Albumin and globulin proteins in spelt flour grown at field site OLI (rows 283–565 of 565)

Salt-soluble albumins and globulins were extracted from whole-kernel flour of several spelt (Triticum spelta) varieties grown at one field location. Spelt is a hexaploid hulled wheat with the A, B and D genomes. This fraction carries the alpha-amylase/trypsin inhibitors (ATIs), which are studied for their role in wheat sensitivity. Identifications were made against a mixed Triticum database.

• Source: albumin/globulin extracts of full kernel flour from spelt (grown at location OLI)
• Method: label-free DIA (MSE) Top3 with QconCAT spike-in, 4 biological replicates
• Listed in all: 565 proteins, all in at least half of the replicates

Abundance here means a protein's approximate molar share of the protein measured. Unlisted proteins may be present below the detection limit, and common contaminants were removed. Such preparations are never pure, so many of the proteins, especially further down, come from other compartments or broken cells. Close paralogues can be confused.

gene or accession	protein name	share (ppm)	found in
A0A3B6DFW7	Uncharacterized protein	410	4/4
LOC543244	Heat shock protein 90	410	4/4
TRITD_4Bv1G110140	Uncharacterized protein	410	4/4
glu-3	LMW-GS	410	2/4
F8SGM4	Low-molecular-weight glutenin subunit	410	4/4
TRITD_2Bv1G178040	Uncharacterized protein	410	4/4
TRITD_3Av1G154710	Tr-type G domain-containing protein	400	4/4
TRITD_7Av1G163420	Gp_dh_N domain-containing protein	400	3/4
A0A3B5Y316	Non-specific lipid-transfer protein	400	4/4
Glu-B3	Low molecular weight glutenin	400	4/4
P84964	Defensin Tm-AMP-D1.2	400	3/4
TRITD_5Bv1G004610	Uncharacterized protein	390	4/4
LOC101290610	4-hydroxy-7-methoxy-3-oxo-3,4-dihydro-2H-1,4-benzoxazin-2-yl glucosidebeta-D-glucosidase	390	4/4
xi-IIA	Xylanase inhibitor	390	4/4
FBA11	Fructose-bisphosphate aldolase	390	2/4
tlxi	Thaumatin-like xylanase inhibitor	390	4/4
TRITD_1Bv1G177800	AAI domain-containing protein	390	4/4
TRITD_1Av1G043470	Dihydrolipoyl dehydrogenase	390	4/4
TRITD_7Bv1G181250	Uncharacterized protein	390	4/4
LOC123098555	Uncharacterized protein	380	4/4
LOC123166568	FAS1 domain-containing protein	380	4/4
LOC542908	Uncharacterized protein	380	3/4
TRITD_3Bv1G202470	Uncharacterized protein	380	3/4
TRITD_3Av1G033320	KH type-2 domain-containing protein	380	4/4
B8XU58	Low molecular weight glutenin	380	3/4
LOC123167245	Seed maturation protein	380	4/4
TRIUR3_27165	Phosphoenolpyruvate carboxylase 2	370	4/4
LOC123166928	Elongation factor 1-gamma 2	370	4/4
TRITD_4Av1G137060	Glyco_hydro_18 domain-containing protein	370	4/4
TRIUR3_08536	Seed biotin-containing protein SBP65	370	4/4
LOC123185520	SHSP domain-containing protein	370	4/4
LOC123185508	Endoglucanase	370	4/4
TRITD_3Av1G191890	Aspartate aminotransferase	370	4/4
TRITD_3Bv1G217320	Fructose-bisphosphate aldolase	370	4/4
TRITD_1Bv1G217520	Ldh_1_C domain-containing protein	360	4/4
TRIUR3_05357	RNase H domain-containing protein	360	3/4
LOC123058547	Uncharacterized protein	360	4/4
LOC123133789	Uncharacterized protein	360	4/4
LOC123124921	Uncharacterized protein	360	4/4
H9AXB3	Serpin-N3.2	360	4/4
LOC123106376	SMP domain-containing protein	360	4/4
TRITD_1Bv1G181650	Thioredoxin	350	4/4
TRITD_4Bv1G062200	Uncharacterized protein	350	4/4
LOC100037540	Carboxypeptidase	350	4/4
LOC123180304	Uncharacterized protein	350	3/4
hsp101b-A	Heat shock protein 101	350	4/4
LOC123169573	Uncharacterized protein	350	4/4
TRITD_3Bv1G187440	Uncharacterized protein	350	3/4
Q6UJY8	Globulin	340	3/4
TRITD_6Bv1G224180	Uncharacterized protein	340	4/4
LOC123122202	PKS_ER domain-containing protein	340	3/4
LOC123089428	Uncharacterized protein	330	4/4
TRITD_1Bv1G213590	Uncharacterized protein	330	4/4
TRIUR3_07263	Uncharacterized protein	330	4/4
TRITD_5Av1G009800	Uncharacterized protein	330	4/4
A0A3B5YRZ8	Uncharacterized protein	330	4/4
Q9S876	Non-specific lipid-transfer protein	330	4/4
TRITD_4Bv1G013050	14_3_3 domain-containing protein	320	4/4
TRITD_5Av1G133030	Oleosin	320	4/4
glu-B1	HMW-GS protein	320	4/4
LOC123059798	Uncharacterized protein	320	3/4
TRITD_1Av1G180520	Uncharacterized protein	320	3/4
TRIUR3_10578	40S ribosomal protein S20	320	4/4
TRIUR3_29139	Embryonic protein DC-8	320	4/4
TRITD_3Av1G014740	14_3_3 domain-containing protein	320	4/4
Q9ST58	Serpin-Z1C	320	4/4
A0A3B6LDJ7	Thaumatin-like protein	320	4/4
Gli-Z5	Alpha-gliadin	320	4/4
LOC123107426	PKS_ER domain-containing protein	320	4/4
TRIUR3_26997	Peroxiredoxin	320	4/4
A0A3B6RQL1	Phosphoglycerate kinase	320	4/4
TRITD_1Av1G039990	Uncharacterized protein	320	4/4
CAMPLR22A2D_LOCUS5051	Uncharacterized protein	320	4/4
TRITD_2Av1G035490	EF1_GNE domain-containing protein	320	4/4
TRITD_3Av1G182520	Malic enzyme	310	4/4
TRITD_4Av1G096940	14_3_3 domain-containing protein	310	4/4
LOC123070589	Peroxiredoxin	310	4/4
TRITD_3Av1G209900	Uncharacterized protein	310	4/4
LOC123124702	Oleosin	310	4/4
A0A3B5Z0I8	Uncharacterized protein	300	4/4
LOC123078150	Cysteine proteinase inhibitor	300	4/4
TRITD_2Bv1G136960	40S ribosomal protein S8	300	3/4
A0A3B6K9Q1	5-methyltetrahydropteroyltriglutamate--homocysteine S-methyltransferase	300	4/4
A0A3B5Y3E4	Aldo_ket_red domain-containing protein	300	4/4
TRITD_1Bv1G001870	AAI domain-containing protein	300	4/4
TRITD_2Bv1G182460	Uncharacterized protein	300	4/4
TRITD_2Av1G269140	Uncharacterized protein	300	4/4
LOC123186422	Plant antimicrobial peptide domain-containing protein	300	4/4
Gli-1	Delta gliadin-D1	290	4/4
TRITD_5Av1G198170	MBD domain-containing protein	290	4/4
TRITD_4Av1G200750	RRM domain-containing protein	290	4/4
TRITD_5Av1G006040	RRM domain-containing protein	290	4/4
TRAES_3BF087800010CFD_c1	Malate dehydrogenase	290	4/4
A0A1W6C2K0	Alpha-gliadin	290	4/4
TRITD_1Av1G180370	Uncharacterized protein	290	4/4
TRITD_6Bv1G038630	Endoglucanase	290	3/4
Tahsp17.3	Heat shock protein 17.3	280	4/4
TRITD_1Av1G113230	Uncharacterized protein	280	4/4
TRITD_4Bv1G118860	Uncharacterized protein	280	2/4
LOC123087362	5-methyltetrahydropteroyltriglutamate--homocysteine S-methyltransferase	280	4/4
TRITD_2Av1G223060	Uncharacterized protein	280	4/4
TRITD_2Av1G032620	Xylose isomerase	280	4/4
LOC542992	Glutathione S-transferase	280	4/4
P84965	Defensin Tk-AMP-D1.1	270	4/4
LOC123108157	Phytocyanin domain-containing protein	270	4/4
A0A3B5YZG7	Uncharacterized protein	270	4/4
A0A3B6IRG5	Non-specific lipid-transfer protein	270	4/4
TRITD_3Av1G035580	SHSP domain-containing protein	270	4/4
TRITD_3Av1G161850	Uncharacterized protein	270	4/4
LOC123137160	60S ribosomal protein L6	270	4/4
TRITD_1Bv1G217370	Ketol-acid reductoisomerase	270	4/4
LOC123113181	Ribosomal_L18_c domain-containing protein	270	4/4
TRITD_6Av1G221580	Aconitate hydratase	260	4/4
Xip-III	Xylanase inhibitor XIP-III	260	4/4
TRITD_2Bv1G065410	Sucrose synthase	260	4/4
Glu-B3C	Low-molecular-weight glutenin subunit	260	4/4
TRITD_3Av1G230710	Fructose-bisphosphate aldolase	260	4/4
TRITD_7Av1G084520	Formate dehydrogenase, mitochondrial	260	4/4
B0FHC2	Puroindoline a	260	4/4
TTHV	Type-5 thionin	260	4/4
TRITD_1Av1G205490	Uncharacterized protein	250	4/4
TRITD_5Av1G126090	Uncharacterized protein	250	4/4
TRITD_1Bv1G228610	Nucleoside diphosphate kinase	250	4/4
TRITD_1Av1G204440	Histone domain-containing protein	250	4/4
TCTP	Translationally controlled tumor protein	250	4/4
TRITD_1Bv1G167450	Uncharacterized protein	250	3/4
A0A3B6DPL3	Peroxidase	250	3/4
TRIUR3_18164	Phosphoglucomutase, cytoplasmic	240	4/4
A0A3B5XV32	Cupin type-1 domain-containing protein	240	4/4
TRITD_1Av1G021620	Uncharacterized protein	240	4/4
TRITD_7Bv1G138870	Uncharacterized protein	240	3/4
TRITD_7Bv1G227950	Cupin type-1 domain-containing protein	240	4/4
TRITD_4Bv1G021400	Uncharacterized protein	230	4/4
CYP23-a	Peptidyl-prolyl cis-trans isomerase	230	4/4
TRITD_1Bv1G001930	Peptidyl-prolyl cis-trans isomerase	230	4/4
A0A3B6U775	AAI domain-containing protein	230	3/4
TRITD_3Av1G175540	WD_REPEATS_REGION domain-containing protein	230	4/4
LOC123111103	Aminotran_1_2 domain-containing protein	220	4/4
CBP2	Serine carboxypeptidase 2	220	2/4
TRITD_3Av1G281830	Cytochrome b5 heme-binding domain-containing protein	220	4/4
TRITD_2Bv1G036540	PA domain-containing protein	220	4/4
TRITD_7Bv1G149730	Uncharacterized protein	220	4/4
TRIUR3_18141	Chitinase 2	220	4/4
A0A3B5Z2Q8	Uncharacterized protein	220	3/4
A0A3B6SMC2	Ubiquitin-like domain-containing protein	220	4/4
A0A3B6H2L0	Peroxidase	220	4/4
TRITD_4Bv1G160070	Uncharacterized protein	220	4/4
LOC123100796	AAI domain-containing protein	220	4/4
A0A2Z6ERN7	Heat shock protein 1	220	4/4
LOC123095636	Uncharacterized protein	220	3/4
TRITD_1Av1G176390	Uncharacterized protein	220	2/4
A0A3B6ED63	WHy domain-containing protein	210	4/4
LOC543068	Thioredoxin	210	4/4
LOC123116966	SMP domain-containing protein	210	2/4
A0A3B5Y1F9	Pyruvate, phosphate dikinase	210	4/4
XYGluB3	LMWGS2	210	4/4
TRITD_1Av1G009070	Glucose-6-phosphate isomerase	210	4/4
Q6J162	S-type low molecular weight glutenin L4-292	210	4/4
TRITD_1Av1G143620	Peptidase_M24 domain-containing protein	210	4/4
LOC123070845	Heat shock protein 70	210	4/4
A0A3B5ZW34	Uncharacterized protein	210	4/4
A0A3B6TFV2	Aldose 1-epimerase	210	4/4
LOC123189414	Aldose 1-epimerase	210	4/4
A0A3B5ZMT2	Chymotrypsin inhibitor-2	210	4/4
A0A1D5UB33	AAI domain-containing protein	210	4/4
Glu-Ax	High molecular weight glutenin subunit	200	3/4
TRITD_5Bv1G199600	Uncharacterized protein	200	4/4
LOC123135098	Uncharacterized protein	200	2/4
LOC123125905	Phytocyanin domain-containing protein	200	4/4
Q9LDX4	Thioredoxin	200	4/4
TRITD_2Bv1G158440	Aldo_ket_red domain-containing protein	200	3/4
LOC123134215	lactoylglutathione lyase	200	4/4
NRX	Nucleoredoxin	190	4/4
Q6IVU6	Dehydrin	190	4/4
WCSP1	Cold shock protein-1	180	4/4
TRAES_3BF072800050CFD_c1	Uncharacterized protein	180	2/4
Q0ZCB0	Low molecular weight glutenin subunit	180	3/4
TRITD_4Av1G000240	40S ribosomal protein SA	180	3/4
TRITD_4Bv1G010400	Uncharacterized protein	180	2/4
TRITD_3Bv1G094500	Uncharacterized protein	180	4/4
TRITD_3Av1G173680	Chitin-binding type-1 domain-containing protein	180	4/4
TRITD_7Av1G226520	Uncharacterized protein	180	4/4
TRIUR3_00911	Uncharacterized protein	180	4/4
TRITD_3Bv1G281080	Histone H2A	180	4/4
TRITD_1Av1G132490	Uncharacterized protein	180	4/4
LOC123044617	Beta-amylase	180	4/4
A0A3B6NTB1	AAI domain-containing protein	170	4/4
A0A3B6HVU8	Non-specific lipid-transfer protein	170	3/4
TRITD_1Av1G107050	Uncharacterized protein	170	4/4
A0A3B6TH67	Glyco_hydro_18 domain-containing protein	170	3/4
TRITD_3Av1G030990	Uncharacterized protein	170	3/4
A0A1P8DSP3	Alpha-gliadin storage protein	170	4/4
TRITD_6Bv1G204270	Uncharacterized protein	170	3/4
TRITD_4Bv1G013910	Uncharacterized protein	170	3/4
B0FRH4	Aspartate aminotransferase	170	4/4
agpl	Glucose-1-phosphate adenylyltransferase	170	4/4
LOC123190672	UDP-arabinopyranose mutase	160	3/4
TRITD_3Bv1G245150	ATP synthase subunit alpha	160	4/4
TRITD_1Bv1G076140	Uncharacterized protein	160	4/4
TRITD_2Av1G148430	Eukaryotic translation initiation factor 5A	160	4/4
TRITD_1Bv1G212010	DnaJ_C domain-containing protein	150	4/4
Q9ST57	Serpin-Z2A	150	4/4
TRITD_5Bv1G209030	SERPIN domain-containing protein	150	4/4
TRITD_4Av1G240740	Enolase_C domain-containing protein	150	4/4
TRIUR3_05314	Uncharacterized protein	150	2/4
Gsp1	GSP1	150	4/4
TRIUR3_16780	PMEI domain-containing protein	150	4/4
TRITD_7Av1G007490	6PGD domain-containing protein	150	4/4
TRITD_3Av1G240310	AA_TRNA_LIGASE_II domain-containing protein	150	4/4
LOC123105269	SERPIN domain-containing protein	150	4/4
TRITD_7Av1G247630	Uncharacterized protein	150	4/4
LOC123105870	Cupin type-1 domain-containing protein	150	4/4
5a2	5a2 protein	150	2/4
TRIUR3_34721	Polyubiquitin	140	4/4
TRITD_7Bv1G119040	Uncharacterized protein	140	4/4
TRITD_5Av1G149610	Uncharacterized protein	140	2/4
TRITD_2Bv1G089680	Beta-amylase	140	2/4
LOC123116545	Uncharacterized protein	140	4/4
LOC543396	Uncharacterized protein	140	4/4
TRAES_3BF117100180CFD_c1	phosphoenolpyruvate carboxylase	140	4/4
TRITD_3Bv1G067600	WHy domain-containing protein	140	4/4
LOC123180067	Cupin type-1 domain-containing protein	140	4/4
A0A3B6HP22	AAI domain-containing protein	140	3/4
Glu-1Vb	High molecular weight glutenin subunit	140	4/4
TRITD_1Av1G218340	Uncharacterized protein	140	2/4
TRITD_4Av1G053880	Uncharacterized protein	140	4/4
A0A3B6FT43	Uncharacterized protein	140	4/4
TRITD_4Av1G010230	Uncharacterized protein	130	4/4
LOC123056303	Cold shock domain protein 2	130	4/4
TRITD_1Av1G189920	Flavodoxin-like domain-containing protein	130	4/4
LOC123125547	SMP domain-containing protein	130	4/4
TRITD_5Bv1G007980	Meth_synt_2 domain-containing protein	130	2/4
TRITD_1Bv1G022920	Uncharacterized protein	130	2/4
LOC123128716	Uncharacterized protein	130	4/4
LOC123111177	Uncharacterized protein	120	4/4
Gli-B2-11	Alpha-gliadin	120	2/4
LOC123056724	BOWMAN_BIRK domain-containing protein	120	4/4
Glu-1Ax2.1	High molecular weight glutenin 1Ax2.1	120	2/4
TRITD_3Bv1G161480	malic domain-containing protein	110	4/4
TRITD_2Av1G082440	Uncharacterized protein	110	3/4
TRITD_4Av1G033110	SHSP domain-containing protein	110	4/4
TRITD_2Bv1G232570	AdoHcyase_NAD domain-containing protein	100	2/4
TRITD_2Av1G288880	Uncharacterized protein	100	4/4
LOC123191086	Uncharacterized protein	100	4/4
B2LS26	HMW glutenin subunit Ty-4	100	4/4
TRITD_5Av1G227940	Phytocyanin domain-containing protein	100	4/4
FBA18	Fructose-1,6-bisphosphate aldolase 18	99	2/4
TRAES_3BF087900030CFD_c1	Uncharacterized protein	99	3/4
LOC123107144	Uncharacterized protein	94	3/4
LOC123174596	Uncharacterized protein	94	2/4
A7UME1	Xylanase inhibitor 725ACC	92	3/4
LOC123143951	30S ribosomal protein S11, chloroplastic	91	2/4
Glu-1Bx	HMW glutenin x-type subunit 1Bx6	91	3/4
TRITD_2Av1G053920	Sucrose synthase	91	4/4
A0A3B6RP99	Uncharacterized protein	90	4/4
TRITD_6Av1G008390	Uncharacterized protein	90	2/4
TRITD_5Av1G219140	Ribos_L4_asso_C domain-containing protein	90	2/4
LOC123105439	H15 domain-containing protein	87	4/4
TRIUR3_16950	SHSP domain-containing protein	86	2/4
T1NLG4	Uncharacterized protein	80	3/4
Q8W192	Dehydrin WZY1-1	77	2/4
A5HMG1	HMW glutenin subunit 1Bx13	77	3/4
LOC123106959	Oleosin	76	2/4
TRITD_3Bv1G271190	Uncharacterized protein	74	3/4
TRITD_5Av1G232950	Uncharacterized protein	71	2/4
TRITD_3Bv1G012590	SHSP domain-containing protein	71	4/4
TRITD_6Av1G037160	Histone H2A	71	4/4
A5HE08	Dimeric alpha-amylase inhibitor	69	2/4
A0A3B6PFH8	Glyco_hydro_18 domain-containing protein	63	2/4
TRITD_4Av1G223940	Uncharacterized protein	62	2/4
TRITD_3Bv1G148590	Uncharacterized protein	58	2/4
TRIUR3_19903	Phosphoglycerate kinase	57	2/4
Gsp1B	Grain softness protein 1B	54	2/4
TRITD_5Bv1G039950	Uncharacterized protein	51	2/4
TRITD_4Av1G198150	Uncharacterized protein	38	2/4
Q43216	Histone H2B.5	36	2/4
A0A023W5U7	Endochitinase	36	2/4
A0A3B6TL27	Uncharacterized protein	33	2/4
LOC123159214	Caffeoyl-CoA O-methyltransferase	28	2/4
T1MQY4	Uncharacterized protein	23	2/4
TRIUR3_17468	rRNA N-glycosidase	21	2/4
A0A3B6KSH6	rRNA N-glycosidase	15	2/4
Glu-By	HMW-glutenin By subunit	14	2/4